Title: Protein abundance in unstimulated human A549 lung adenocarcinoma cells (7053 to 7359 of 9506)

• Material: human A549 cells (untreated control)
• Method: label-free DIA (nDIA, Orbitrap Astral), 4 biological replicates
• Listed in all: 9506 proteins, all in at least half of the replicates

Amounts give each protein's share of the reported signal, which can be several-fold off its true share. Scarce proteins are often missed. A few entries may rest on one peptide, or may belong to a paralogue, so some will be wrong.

7053. ESRRA [6.3 ppm]
7054. FEM1B [6.2 ppm]
7055. TMEM19 [6.2 ppm]
7056. CREG1 [6.2 ppm]
7057. ZNF385A [6.2 ppm]
7058. CIR1 [6.2 ppm]
7059. WASF1 [6.2 ppm]
7060. MICOS10 [6.2 ppm]
7061. UBASH3A [6.2 ppm]
7062. UBOX5 [6.2 ppm]
7063. CYB561D2 [6.2 ppm]
7064. CCDC71 [6.2 ppm]
7065. RNF135 [6.2 ppm]
7066. DSC2 [6.2 ppm]
7067. RAB2B [6.2 ppm]
7068. DCAF10 [6.2 ppm]
7069. STEAP2 [6.2 ppm]
7070. TMEM63A [6.2 ppm]
7071. PHLDA3 [6.2 ppm]
7072. NMRK1 [6.2 ppm]
7073. DPY19L3 [6.2 ppm]
7074. CHMP4C [6.2 ppm]
7075. TRMT13 [6.2 ppm]
7076. FBXL8 [6.2 ppm]
7077. MEX3D [6.2 ppm]
7078. WDR59 [6.2 ppm]
7079. FIRRM [6.2 ppm]
7080. CDR2 [6.2 ppm]
7081. ZNF644 [6.2 ppm]
7082. POLR3H [6.2 ppm]
7083. HHEX [6.2 ppm]
7084. BCKDHB [6.2 ppm]
7085. LARP6 [6.1 ppm]
7086. DHRS13 [6.1 ppm]
7087. TPRG1L [6.1 ppm]
7088. MND1 [6.1 ppm]
7089. USH2A [6.1 ppm]
7090. FKRP [6.1 ppm]
7091. MGAT5 [6.1 ppm]
7092. ANKRD50 [6.1 ppm]
7093. SLC49A4 [6.1 ppm]
7094. MLLT3 [6.1 ppm]
7095. MTFR2 [6.1 ppm]
7096. ISG20 [6.1 ppm]
7097. RBMX2 [6.1 ppm]
7098. KHK [6.1 ppm]
7099. KLHDC7A [6.1 ppm]
7100. PHYKPL [6.1 ppm]
7101. MAPDA [6.1 ppm]
7102. KCTD3 [6.1 ppm]
7103. MAGI1 [6.1 ppm]
7104. CHCHD7 [6.1 ppm]
7105. PHLPP1 [6.1 ppm]
7106. TRAF7 [6.1 ppm]
7107. YOD1 [6.1 ppm]
7108. RNF187 [6.1 ppm]
7109. PTK2B [6.1 ppm]
7110. COQ2 [6.1 ppm]
7111. PRR11 [6.1 ppm]
7112. PAFAH2 [6.1 ppm]
7113. NIPA1 [6.1 ppm]
7114. DEPDC7 [6.1 ppm]
7115. ALKBH2 [6.1 ppm]
7116. APH1B [6.1 ppm]
7117. MROH1 [6.1 ppm]
7118. MDM4 [6.1 ppm]
7119. PGPEP1 [6.1 ppm]
7120. FAM118B [6.1 ppm]
7121. INO80E [6.1 ppm]
7122. KCTD12 [6.1 ppm]
7123. FHIP1B [6 ppm]
7124. XPR1 [6 ppm]
7125. ST13P5 [6 ppm]
7126. PYROXD1 [6 ppm]
7127. PMS2CL [6 ppm]
7128. PDE10A [6 ppm]
7129. EHF [6 ppm]
7130. SLC2A6 [6 ppm]
7131. MBD1 [6 ppm]
7132. SIKE1 [6 ppm]
7133. FBXL19 [6 ppm]
7134. MFHAS1 [6 ppm]
7135. ALKBH3 [6 ppm]
7136. CHDH [6 ppm]
7137. NTAN1 [6 ppm]
7138. SMIM8 [6 ppm]
7139. RAD51D [6 ppm]
7140. B4GALNT1 [6 ppm]
7141. DCDC2 [6 ppm]
7142. SLC15A4 [6 ppm]
7143. PCGF5 [6 ppm]
7144. DYNLT3 [6 ppm]
7145. PGAP2 [6 ppm]
7146. NRGN [6 ppm]
7147. SLC25A25 [6 ppm]
7148. AMACR [6 ppm]
7149. LTBP1 [6 ppm]
7150. ZNF280D [6 ppm]
7151. C3 [6 ppm]
7152. TAF5L [5.9 ppm]
7153. CYREN [5.9 ppm]
7154. SPRYD3 [5.9 ppm]
7155. MTNAP1 [5.9 ppm]
7156. ITPRIPL2 [5.9 ppm]
7157. FAM222B [5.9 ppm]
7158. RNPC3 [5.9 ppm]
7159. SIN3B [5.9 ppm]
7160. PPP1R13B [5.9 ppm]
7161. KIAA0232 [5.9 ppm]
7162. HELB [5.9 ppm]
7163. DTNB [5.9 ppm]
7164. PRR5 [5.9 ppm]
7165. RNF41 [5.9 ppm]
7166. TTC33 [5.9 ppm]
7167. CERS6 [5.9 ppm]
7168. TOPORS [5.9 ppm]
7169. NUDT8 [5.9 ppm]
7170. TUBAL3 [5.9 ppm]
7171. SLC25A43 [5.9 ppm]
7172. YIPF1 [5.9 ppm]
7173. BORCS8 [5.9 ppm]
7174. NPHP3 [5.9 ppm]
7175. MELK [5.9 ppm]
7176. CCPG1 [5.9 ppm]
7177. MED13 [5.9 ppm]
7178. FBXO42 [5.9 ppm]
7179. SLC8A2 [5.9 ppm]
7180. PRMT9 [5.9 ppm]
7181. RND1 [5.9 ppm]
7182. ZNRF2 [5.9 ppm]
7183. C1orf174 [5.9 ppm]
7184. CINP [5.9 ppm]
7185. SALL2 [5.9 ppm]
7186. MFSD6 [5.8 ppm]
7187. ZNF777 [5.8 ppm]
7188. MEF2A [5.8 ppm]
7189. NR1H2 [5.8 ppm]
7190. CDH17 [5.8 ppm]
7191. PATJ [5.8 ppm]
7192. SLC19A3 [5.8 ppm]
7193. JMY [5.8 ppm]
7194. PERP [5.8 ppm]
7195. YAE1 [5.8 ppm]
7196. VPS54 [5.8 ppm]
7197. ZC3H10 [5.8 ppm]
7198. PCNX3 [5.8 ppm]
7199. CCND3 [5.8 ppm]
7200. MARCHF6 [5.8 ppm]
7201. OGFOD2 [5.8 ppm]
7202. SFXN5 [5.8 ppm]
7203. MFSD3 [5.8 ppm]
7204. KHNYN [5.8 ppm]
7205. ZFYVE27 [5.8 ppm]
7206. ACBD7 [5.8 ppm]
7207. RTEL1 [5.8 ppm]
7208. KIF3C [5.8 ppm]
7209. CCDC167 [5.8 ppm]
7210. TCTN2 [5.8 ppm]
7211. TRIM14 [5.8 ppm]
7212. CDC25B [5.8 ppm]
7213. TDRP [5.8 ppm]
7214. BRPF3 [5.7 ppm]
7215. RRAGA [5.7 ppm]
7216. DKK1 [5.7 ppm]
7217. PSMC3IP [5.7 ppm]
7218. SLC35B4 [5.7 ppm]
7219. ZCCHC17 [5.7 ppm]
7220. NAV2 [5.7 ppm]
7221. VKORC1 [5.7 ppm]
7222. SECISBP2 [5.7 ppm]
7223. ASXL2 [5.7 ppm]
7224. BRCA2 [5.7 ppm]
7225. BCAS1 [5.7 ppm]
7226. TNRC6C [5.7 ppm]
7227. PIK3CB [5.7 ppm]
7228. PRR12 [5.7 ppm]
7229. HMGN2 [5.7 ppm]
7230. CALCOCO1 [5.7 ppm]
7231. KLF16 [5.7 ppm]
7232. CD320 [5.7 ppm]
7233. CSTPP1 [5.7 ppm]
7234. ZBTB38 [5.7 ppm]
7235. HSPG2 [5.7 ppm]
7236. H3-3A [5.7 ppm]
7237. PGS1 [5.7 ppm]
7238. CDKN2C [5.6 ppm]
7239. DDX60L [5.6 ppm]
7240. EMP3 [5.6 ppm]
7241. RAVER2 [5.6 ppm]
7242. CYLD [5.6 ppm]
7243. MED19 [5.6 ppm]
7244. MUS81 [5.6 ppm]
7245. OGFOD3 [5.6 ppm]
7246. SGCE [5.6 ppm]
7247. SYT6 [5.6 ppm]
7248. DCBLD1 [5.6 ppm]
7249. TSC22D2 [5.6 ppm]
7250. LAMA4 [5.6 ppm]
7251. SLC20A2 [5.6 ppm]
7252. FER [5.6 ppm]
7253. DNAJC12 [5.6 ppm]
7254. PPP1R35 [5.6 ppm]
7255. C6orf132 [5.6 ppm]
7256. DENND3 [5.6 ppm]
7257. TPCN2 [5.6 ppm]
7258. ESPL1 [5.6 ppm]
7259. TPPP [5.6 ppm]
7260. RAB31 [5.6 ppm]
7261. PIGV [5.6 ppm]
7262. ZBTB43 [5.6 ppm]
7263. CASP9 [5.6 ppm]
7264. FBRSL1 [5.6 ppm]
7265. FPGS [5.6 ppm]
7266. SSH2 [5.6 ppm]
7267. MNT [5.6 ppm]
7268. RALGPS2 [5.6 ppm]
7269. ARHGEF5 [5.6 ppm]
7270. NFATC3 [5.6 ppm]
7271. UMAD1 [5.6 ppm]
7272. ZNF618 [5.6 ppm]
7273. PCGF6 [5.6 ppm]
7274. HLA-E [5.6 ppm]
7275. GCAT [5.6 ppm]
7276. SDHAF3 [5.5 ppm]
7277. TTYH3 [5.5 ppm]
7278. ENGASE [5.5 ppm]
7279. GJA1 [5.5 ppm]
7280. IFNGR1 [5.5 ppm]
7281. ASB6 [5.5 ppm]
7282. PABIR1 [5.5 ppm]
7283. CEP78 [5.5 ppm]
7284. PRKAB2 [5.5 ppm]
7285. ALDH3B2 [5.5 ppm]
7286. CARD10 [5.5 ppm]
7287. BMP2K [5.5 ppm]
7288. USP1 [5.5 ppm]
7289. CMTR2 [5.5 ppm]
7290. BTRC [5.5 ppm]
7291. CYTH3 [5.5 ppm]
7292. SERPINA2 [5.5 ppm]
7293. FOXJ3 [5.5 ppm]
7294. PNPLA4 [5.5 ppm]
7295. ARHGAP27 [5.5 ppm]
7296. ACACB [5.5 ppm]
7297. SLC30A9 [5.5 ppm]
7298. TRPC4AP [5.5 ppm]
7299. PPM1L [5.5 ppm]
7300. E2F6 [5.5 ppm]
7301. TADA3 [5.5 ppm]
7302. ARMCX5 [5.5 ppm]
7303. ABCA2 [5.5 ppm]
7304. OSBPL7 [5.5 ppm]
7305. HIGD2A [5.5 ppm]
7306. CKM [5.5 ppm]
7307. DDR1 [5.5 ppm]
7308. NAB2 [5.5 ppm]
7309. NSD1 [5.5 ppm]
7310. TERF1 [5.5 ppm]
7311. SREBF1 [5.5 ppm]
7312. APLP1 [5.5 ppm]
7313. FANCG [5.5 ppm]
7314. TPST1 [5.5 ppm]
7315. RNF113B [5.5 ppm]
7316. TBC1D8 [5.5 ppm]
7317. GRB14 [5.5 ppm]
7318. LRCH2 [5.5 ppm]
7319. ZNF532 [5.5 ppm]
7320. ZHX3 [5.5 ppm]
7321. CRYAB [5.5 ppm]
7322. RAD51B [5.5 ppm]
7323. P4HTM [5.5 ppm]
7324. IFT46 [5.4 ppm]
7325. TRIML2 [5.4 ppm]
7326. ZBTB40 [5.4 ppm]
7327. ABHD13 [5.4 ppm]
7328. WWOX [5.4 ppm]
7329. FAM124A [5.4 ppm]
7330. UNC119 [5.4 ppm]
7331. ST7 [5.4 ppm]
7332. FGFR1 [5.4 ppm]
7333. SLC36A4 [5.4 ppm]
7334. ZHX1 [5.4 ppm]
7335. CDK11A [5.4 ppm]
7336. FBXW10 [5.4 ppm]
7337. LAPTM4B [5.4 ppm]
7338. ZNF768 [5.4 ppm]
7339. CEP135 [5.4 ppm]
7340. BSCL2 [5.4 ppm]
7341. DNLZ [5.4 ppm]
7342. STRADA [5.4 ppm]
7343. MED21 [5.4 ppm]
7344. MBIP [5.4 ppm]
7345. CERS4 [5.4 ppm]
7346. FLRT1 [5.4 ppm]
7347. RWDD2B [5.4 ppm]
7348. MYO1D [5.4 ppm]
7349. CCDC110 [5.4 ppm]
7350. ANGPTL6 [5.4 ppm]
7351. SNX32 [5.4 ppm]
7352. TTC9 [5.4 ppm]
7353. DENND2B [5.4 ppm]
7354. MLXIP [5.4 ppm]
7355. ARHGAP10 [5.4 ppm]
7356. PIK3C2B [5.4 ppm]
7357. PDZK1 [5.4 ppm]
7358. SLC25A16 [5.4 ppm]
7359. MORC4 [5.4 ppm]